== RNA-binding protein 8A (tsu), Drosophila melanogaster ==

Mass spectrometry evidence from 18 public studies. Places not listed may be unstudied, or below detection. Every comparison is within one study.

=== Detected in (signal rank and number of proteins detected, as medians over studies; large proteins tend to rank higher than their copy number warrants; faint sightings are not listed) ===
- preblastoderm embryo extract: #930 of 2500 (1 study)
- prepupa: #1600 of 6900 (1 study)
- S2 cells (Drosophila melanogaster with Cricket paralysis virus): #740 of 1400 (1 study)
- S2 cells: #780 of 1400 (1 study)
- male accessory gland: #940 of 1500 (1 study)
- head: #1700 of 4600 (4 studies, 430 to 2000)
- testis: #2000 of 5700 (1 study)
- larva: #2000 of 5100 (2 studies, 1800 to 2200)
- whole body: #2200 of 4900 (2 studies, 1700 to 2800)
- S2R+ cells: #2600 of 4200 (1 study)

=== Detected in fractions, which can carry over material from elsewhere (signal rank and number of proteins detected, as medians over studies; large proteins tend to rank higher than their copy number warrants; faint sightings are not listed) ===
- L2-4 cells, chromatin: #280 of 3400 (1 study)
- ovarian somatic cells, chromatin: #160 of 690 (1 study)
- L2-4 cells, soluble nuclear extract: #370 of 3800 (1 study)
- embryo, nucleus: #440 of 3600 (1 study)
- L2-4 cells, cytoplasm: #660 of 3300 (1 study)
- L2-4 cells, final pellet: #670 of 3300 (1 study)
- Kc167 cells, nucleus: #710 of 3600 (1 study)
- L2-4 cells, membranes: #820 of 3900 (1 study)

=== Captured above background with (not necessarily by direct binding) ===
- UV crosslinked vs non-crosslinked — oligo-dT polyA+ RNA pull-downs from Drosophila S2 cells — 7.8x (n=3)

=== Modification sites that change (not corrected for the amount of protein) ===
- K125 SUMOylation (diGly remnant on lysine) (Q9V535): 6xHis-SUMO-TR pull-down vs wild-type control pull-down — ovaries of adult Drosophila melanogaster, Ni-affinity purified and K-GG enriched — quantified only in His-SUMO (n=3)